ELF1 (Elf1p), Candida albicans

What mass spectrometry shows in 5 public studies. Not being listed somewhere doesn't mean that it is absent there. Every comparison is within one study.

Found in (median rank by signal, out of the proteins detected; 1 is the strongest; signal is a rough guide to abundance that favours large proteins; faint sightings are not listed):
  cultured cells	#410 of 3600 (3 studies, 380 to 640)
  bone marrow-derived macrophages (Mus musculus with Candida albicans)	#1800 of 9300 (1 study)

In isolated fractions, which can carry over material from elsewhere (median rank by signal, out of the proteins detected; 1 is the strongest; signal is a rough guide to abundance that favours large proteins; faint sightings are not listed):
  cultured cells, mitochondria	#400 of 2000 (1 study)

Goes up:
  Candida albicans SC5314 cells | Spider medium vs YNB minimal medium | 1.6× (n=4)